## Tc00.1047053508257.220, Expression site-associated gene (ESAG-like) protein, putative, Trypanosoma cruzi [Q4DX35]

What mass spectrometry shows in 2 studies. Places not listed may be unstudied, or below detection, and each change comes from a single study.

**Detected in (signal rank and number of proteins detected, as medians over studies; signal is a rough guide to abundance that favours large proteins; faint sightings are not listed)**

* epimastigotes	rank 1600 of 7500 (1 study)
* cultured cells (Trypanosoma cruzi with Rattus norvegicus)	rank 1500 of 3100 (1 study)
* trypomastigotes	rank 1900 of 3400 (1 study)

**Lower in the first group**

* amastigote vs epimastigote stage, in Trypanosoma cruzi CL Brener parasites: 5.4-fold (n=8)